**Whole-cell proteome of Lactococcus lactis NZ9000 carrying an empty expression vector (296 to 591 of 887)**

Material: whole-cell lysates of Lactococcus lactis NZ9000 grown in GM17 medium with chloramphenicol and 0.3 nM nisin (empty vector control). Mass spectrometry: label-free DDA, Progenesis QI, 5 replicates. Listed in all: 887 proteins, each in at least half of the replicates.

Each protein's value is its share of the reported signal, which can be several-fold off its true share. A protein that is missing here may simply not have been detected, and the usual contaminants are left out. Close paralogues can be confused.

id	name	share (%)
ADJ60346	putative tellurium resistance protein	0.044
ADJ60111	dihydroorotate dehydrogenase 1B	0.044
ADJ59457	cellobiose-specific PTS system IIC component	0.044
ADJ59451	ATP-dependent RNA helicase	0.044
nusG	transcription antitermination protein NusG	0.044
fmt	methionyl-tRNA formyltransferase	0.043
ADJ59807	ribose ABC transporter substrate binding protein RbsB	0.043
ADJ60352	hypothetical protein	0.043
rnc	ribonuclease III	0.043
ADJ60911	chorismate synthase	0.043
nadE	NAD synthetase	0.043
ADJ60205	hypothetical protein	0.043
ADJ60946	Cysteine desulfurase activator complex, subunit SufB	0.043
ADJ59956	putative HTH-type transcriptional regulator cmhR	0.043
ADJ61141	putative nitroreductase	0.042
ADJ60098	putative secreted protein	0.041
ADJ59378	alkyl hydroperoxide reductase subunit F	0.041
ADJ60805	hypothetical protein	0.041
clpP	ATP-dependent Clp protease proteolytic subunit	0.041
ADJ60348	putative tellurium resistance protein	0.041
acpP	acyl carrier protein	0.041
ADJ59964	alcohol dehydrogenase	0.04
ADJ59399	hypothetical protein	0.039
ADJ60277	dihydroxy-acid dehydratase	0.039
fabG	3-ketoacyl-(acyl-carrier-protein) reductase	0.039
ADJ59170	hypothetical protein	0.039
ADJ59772	phage infection protein	0.039
frr	ribosome recycling factor	0.039
ADJ61383	preprotein translocase subunit YajC	0.039
ADJ59801	adenylosuccinate lyase	0.039
ADJ61476	transcriptional regulator	0.039
ADJ60804	hypothetical protein	0.039
ADJ59940	acetyl-CoA acetyltransferase	0.039
ADJ61480	hypothetical protein	0.039
ADJ60053	glycine betaine/proline ABC transporter	0.038
nusA	transcription elongation factor NusA	0.038
ADJ61317	hypothetical protein	0.038
ADJ61343	50S ribosomal protein L29	0.038
prfB	peptide chain release factor 2	0.038
murE	UDP-N-acetylmuramoylalanyl-D-glutamate--2, 6-diaminopimelate ligase	0.038
asnB	asparagine synthetase B	0.037
ADJ61188	hypothetical protein	0.037
pheS	phenylalanyl-tRNA synthetase subunit alpha	0.037
ADJ60103	GlpD protein	0.037
ADJ59719	endopeptidase O	0.036
ADJ60015	ABC-type sugar transport system, periplasmic component	0.035
ADJ59023	ATP-dependent helicase/deoxyribonuclease subunit B	0.035
ADJ60632	peptidyl-prolyl cis-trans isomerase	0.035
ADJ59300	anaerobic ribonucleoside triphosphate reductase	0.035
ADJ59024	ATP-dependent nuclease subunit A	0.035
ADJ60354	hypothetical protein	0.035
ADJ59337	aminopeptidase N	0.034
ADJ61324	30S ribosomal protein S11	0.034
ADJ59567	thymidine kinase	0.034
greA	transcription elongation factor GreA	0.033
ADJ59197	aminotransferase AlaT	0.033
ADJ61273	hypothetical protein	0.033
ADJ61031	cell division protein FtsA	0.033
ADJ61435	6-phosphogluconate dehydrogenase-like protein	0.033
ADJ61467	chaperone protein DnaJ	0.033
ADJ60459	putative acetyltransferase	0.033
ADJ60115	heptaprenyl diphosphate synthase component II	0.033
ADJ59147	phospho-2-dehydro-3-deoxyheptonate aldolase	0.033
ADJ60185	diaminopimelate decarboxylase	0.032
ADJ59627	integrase-recombinase	0.032
ADJ60997	Universal stress protein UspA	0.032
rpsR	30S ribosomal protein S18	0.032
ADJ60558	tagatose-6-phosphate kinase	0.032
ADJ60499	putative ABC transporter ATP-binding protein	0.032
ADJ60068	GntR family transcriptional regulator	0.032
ADJ60674	hypothetical protein	0.031
ADJ59839	terminase small subunit	0.031
ADJ60268	tRNA (uracil-5-)-methyltransferase Gid	0.031
aroE	shikimate 5-dehydrogenase	0.031
ADJ61259	acetate kinase	0.03
ADJ60440	DNA gyrase subunit A	0.03
ADJ61398	hypothetical protein	0.03
ADJ59347	UDP-N-acetylglucosamine 1-carboxyvinyltransferase	0.03
ADJ59469	putative trehalose/maltose hydrolase	0.03
aroB	3-dehydroquinate synthase	0.03
cysS	cysteinyl-tRNA synthetase	0.03
ADJ61445	hypothetical protein	0.03
ADJ60811	O-succinylbenzoic acid--CoA ligase	0.029
ADJ59204	cold shock-like protein cspE	0.028
ADJ59769	1-deoxy-D-xylulose-5-phosphate synthase	0.028
ADJ60308	hypothetical protein	0.028
def	peptide deformylase	0.028
ADJ60407	hypothetical protein	0.028
ADJ61355	threonine synthase	0.028
ADJ60065	deoxyribose-phosphate aldolase	0.028
ADJ60187	glutamate racemase	0.028
ADJ60188	hypothetical protein	0.028
ADJ60067	basic membrane protein A	0.027
uvrC	excinuclease ABC subunit C	0.027
ADJ61488	putative integrase	0.027
ADJ59065	hypothetical protein	0.027
ADJ60884	foldase protein prsA precursor	0.027
ADJ59113	hypothetical protein	0.026
ADJ60771	mannose-6-phosphate isomerase	0.026
ADJ61457	DNA mismatch repair protein MutS	0.026
rpmG	50S ribosomal protein L33	0.026
ADJ59260	nicotinate-nucleotide adenylyltransferase	0.026
ADJ59797	DNA mismatch repair protein MutS	0.026
ADJ61029	hypothetical protein	0.026
ADJ59324	putative O-sialoglycoprotein endopeptidase	0.025
ADJ59613	single strand DNA-specific exonuclease	0.025
obgE		0.025
ADJ60062	16S RNA G1207 methylase RsmC	0.025
ADJ60878	phosphate transport substrate binding protein pstF	0.025
ADJ61285	SWI/SNF family helicase	0.025
hslO	Hsp33-like chaperonin	0.024
ADJ61304	putative acetyltransferase	0.024
ADJ60533	cell division ATP-binding protein	0.024
nrdF	ribonucleotide-diphosphate reductase subunit beta	0.024
ADJ59251	surface protein	0.024
ADJ60923	F0F1 ATP synthase subunit gamma	0.024
ADJ59520	pyridoxal-phosphate dependent aminotransferase	0.023
ADJ60390	cell surface antigen I/II precursor	0.023
ADJ59141	MarR family transcriptional regulator	0.023
ADJ61152	galactose mutarotase related enzyme	0.023
ADJ59334	2',3'-cyclic-nucleotide 2'-phosphodiesterase	0.022
ADJ59375	putative glyoxylase	0.022
ADJ59250	putative O-antigen transporter	0.022
ADJ61042	5'-methylthioadenosine/S-adenosylhomocysteine nucleosidase	0.022
ADJ60380	hypothetical protein	0.022
ADJ61139	hypothetical protein	0.022
ADJ61050	ribosomal RNA small subunit methyltransferase B	0.022
ksgA	dimethyladenosine transferase	0.022
ADJ59601	hypothetical protein	0.021
ADJ60849	glycogen phosphorylase	0.021
ADJ61406	hypothetical protein	0.021
ADJ59634	abortive phage resistance protein abiP	0.021
ADJ60950	hypothetical protein	0.021
ADJ60311	N-acetylmannosamine-6-phosphate 2-epimerase	0.021
tmk	thymidylate kinase	0.021
ADJ59746	PTS system, mannose-specific IID component	0.021
ADJ60633	putative hydrolase	0.021
ADJ61269	hypothetical protein	0.021
aroD	3-dehydroquinate dehydratase	0.02
ADJ60754	NADH oxidase	0.02
ADJ60783	hypothetical protein	0.02
ADJ60269	DNA topoisomerase I	0.02
ADJ60687	glutathione reductase	0.02
ADJ59086	aromatic amino acid aminotransferase	0.02
era	GTP-binding protein Era	0.02
ADJ59096	putative phosphohydrolase	0.02
ADJ59551	(3R)-hydroxymyristoyl-	0.02
ADJ61299	pyridine nucleotide-disulfide oxidoreductase	0.02
ADJ59883	aspartate-semialdehyde dehydrogenase	0.02
ADJ60128	nucleoside transport ATP-binding protein	0.02
ADJ61458	hypothetical protein	0.019
ADJ60728	signal recognition particle-docking protein	0.019
ADJ59952	tRNA CCA-pyrophosphorylase	0.019
ADJ60408	hypothetical protein	0.019
ADJ60236	hypothetical protein	0.019
glyQ	glycyl-tRNA synthetase subunit alpha	0.019
ADJ59920	two-component system regulator llrA	0.019
ADJ60555	transposase AB of IS1068	0.019
ADJ61176	tRNA-dihydrouridine synthase B	0.019
ADJ61225	phage protein by Glimmer/Critica	0.019
ADJ59795	thioredoxin reductase	0.019
ADJ60309	putative RNA methyltransferase	0.019
ADJ60383	hypothetical protein	0.019
ADJ60761	acetyl-CoA carboxylase subunit beta	0.019
ADJ60342	xanthine phosphoribosyltransferase	0.019
ADJ59296	amidase	0.019
ADJ61085	hypothetical protein	0.019
ADJ60544	hypothetical protein	0.018
ADJ61319	putative glycosyl transferase	0.018
ADJ61284	hypothetical protein	0.018
dut	deoxyuridine 5'-triphosphate nucleotidohydrolase	0.018
ADJ60431	fumarate reductase flavoprotein subunit	0.018
ADJ60283	histidinol-phosphatase	0.018
infA	translation initiation factor IF-1	0.018
ADJ60855	transcription termination protein nusB	0.018
ADJ60442	oxidoreductase	0.018
ADJ61392	DNA polymerase I	0.018
ADJ59494	hypothetical protein	0.018
ADJ59360	D-methionine-binding lipoprotein plpD precursor	0.018
ADJ60472	putative late competence protein	0.017
prfC	peptide chain release factor 3	0.017
ADJ60274	ketol-acid reductoisomerase	0.017
ADJ59220	prenyl transferase	0.017
ADJ60978	UDP-glucose 4-epimerase	0.017
ADJ59292	Gfo/Idh/MocA family oxidoreductase	0.017
ADJ59961	dihydroorotate dehydrogenase 1A	0.017
ADJ60815	alpha-xylosidase	0.017
ADJ59614	adenine phosphoribosyltransferase	0.017
hisS	histidyl-tRNA synthetase	0.017
ADJ61413	DNA-directed RNA polymerase specialized sigma subunit, sigma24-like protein	0.017
ADJ59098	tryptophanyl-tRNA synthetase II	0.016
ADJ60624	malate dehydrogenase	0.016
ADJ60913	hypothetical protein	0.016
ADJ59255	GTP-binding protein YqeH	0.016
ADJ59592	HPr kinase/phosphorylase	0.016
ADJ60406	putative N-acetylglucosamine catabolic protein	0.016
ADJ60919	glutamine transport ATP-binding protein GlnQ	0.016
ADJ60523	ElaA protein	0.016
ADJ60121	toxic anion resistance protein	0.016
ADJ61240	copper homeostasis protein cutC	0.016
thyA	thymidylate synthase	0.016
ADJ59448	carbon starvation protein A	0.016
ADJ59425	NADH oxidase	0.015
ADJ60218	cation-transporting P-ATPase	0.015
ADJ61049	protein phosphatase 2C	0.015
ADJ60212	phosphomethylpyrimidine kinase	0.015
ADJ60926	F0F1 ATP synthase subunit B	0.015
ADJ61429	hypothetical protein	0.015
ADJ60767	acyl-carrier-protein S-malonyltransferase	0.015
ADJ60485	putative hydrolase	0.015
ADJ59122	chromosome partitioning protein parA	0.015
ADJ60312	cation-transporting ATPase	0.015
ADJ59782	uridine kinase	0.014
ADJ60508	glycosyl transferase	0.014
ADJ59416	hypothetical protein	0.014
ADJ61258	acetate kinase	0.014
ADJ60220	5-methyltetrahydropteroyltriglutamate--homocysteine S-methyltransferase	0.014
ADJ59461	putative lipid kinase	0.014
ADJ60434	ATP-dependent DNA helicase	0.014
ADJ59148	phosphocarrier protein HPr	0.013
ADJ59301	anaerobic ribonucleoside-triphosphate reductase activating protein	0.013
ADJ61134	hypothetical protein	0.013
ADJ60894	hypothetical protein	0.013
ADJ59248	hypothetical protein	0.013
ADJ59522	peptide binding protein	0.013
ADJ61244	hypothetical protein	0.013
ADJ59289	ABC transporter ATP binding protein	0.013
ADJ59239	polysaccharide ABC transporter ATP-binding protein	0.013
ADJ61460	putative 3-hydroxyisobutyrate dehydrogenase	0.013
ADJ59310	2,3,4,5-tetrahydropyridine-2,6-dicarboxylate N-acetyltransferase	0.013
ADJ59594	hypothetical protein	0.013
ADJ61430	putative RNA methyltransferase	0.013
ADJ59615	DNA-directed RNA polymerase subunit delta	0.012
ADJ60784	Rgg family transcriptional regulator	0.012
ADJ61311	DNA repair protein RadA	0.012
carB	carbamoyl phosphate synthase large subunit	0.012
ADJ60224	transposase	0.012
ADJ59845	hypothetical protein	0.012
ADJ60974	pyruvate formate-lyase activating enzyme	0.012
ADJ59284	putative SAM-dependent methyltransferase	0.012
ADJ59041	PTS system, mannitol-specific IIBC component	0.012
ADJ61513	hypothetical protein	0.012
ADJ60526	DNA topoisomerase IV subunit B	0.012
ADJ61165	putative transcriptional repressor of padC	0.012
ADJ59957	ABC transporter ATP-binding protein	0.012
ADJ60932	ABC transporter ATP binding protein	0.011
ADJ61530	hypothetical protein	0.011
ADJ59507	hypothetical protein	0.011
ADJ60328	homoserine dehydrogenase	0.011
ADJ59775	hypothetical protein	0.011
ADJ60900	phosphoglycerate mutase	0.011
spxA	transcriptional regulator Spx	0.011
ADJ60933	phosphinothricin N-acetyltransferase	0.011
ADJ60324	spermidine/putrescine import ATP-binding protein potA	0.011
trmB	tRNA (guanine-N(7)-)-methyltransferase	0.011
ADJ60214	D-alanine--poly(phosphoribitol) ligase subunit 1	0.011
ADJ59877	BglG family transcriptional antiterminator	0.011
queA	S-adenosylmethionine:tRNA ribosyltransferase-isomerase	0.011
ADJ61298	amino-acid ABC transporter extracellular binding protein	0.011
ADJ59554	alpha-phosphoglucomutase	0.011
ADJ59386	dipeptide transport ATP-binding protein dppD	0.011
ADJ60490	DNA replication protein DnaD	0.01
ADJ60511	ribosomal large subunit pseudouridine synthase D	0.01
ADJ61517	pur operon repressor	0.01
ADJ60163	sialic acid-specific 9-O-acetylesterase	0.01
ADJ61206	hypothetical protein	0.01
ADJ60177	positive regulator GadR	0.01
ADJ59094	lipoate-protein ligase	0.01
ADJ60540	putative ABC transporter ATP-binding protein	0.01
nrdI	ribonucleotide reductase stimulatory protein	0.01
ADJ61367	zinc ABC transporter ATP binding protein	0.01
ADJ59611	ribonuclease Z	0.01
ADJ60930	putative competence protein	0.01
ADJ61033	tRNA/rRNA methyltransferase	0.01
ADJ59172	aryl-alcohol dehydrogenase	0.01
ADJ59781	putative oxidoreductase	0.01
ADJ60749	exodeoxyribonuclease A	0.0098
ADJ59203	damage-inducible protein DinF	0.0098
ADJ59556	phosphopantothenoylcysteine decarboxylase	0.0097
murD	UDP-N-acetylmuramoyl-L-alanyl-D-glutamate synthetase	0.0097
ADJ59729	DNA-invertase/resolvase	0.0096
rimM	16S rRNA-processing protein RimM	0.0095
ADJ59798	thioredoxin	0.0095
ADJ59133	GTP pyrophosphokinase	0.0095
rplX	50S ribosomal protein L24	0.0095
ADJ60549	heavy metal-(Cd/Co/Hg/Pb/Zn)-translocating P-type ATPase	0.0094
ADJ59126	ABC transporter ATP-binding protein	0.0093
alr	alanine racemase	0.0092
ADJ59350	ABC transporter ATP binding and permease protein	0.009
ADJ59919	hypothetical protein	0.009
ADJ60987	hypothetical protein	0.009
ADJ59032	peptidyl-tRNA hydrolase	0.009
rbfA	ribosome-binding factor A	0.0088
ADJ60054	glycine betaine-binding periplasmic protein precursor	0.0087
ADJ59484	hypothetical protein	0.0087
ADJ60629	rod shape-determining protein RodA	0.0086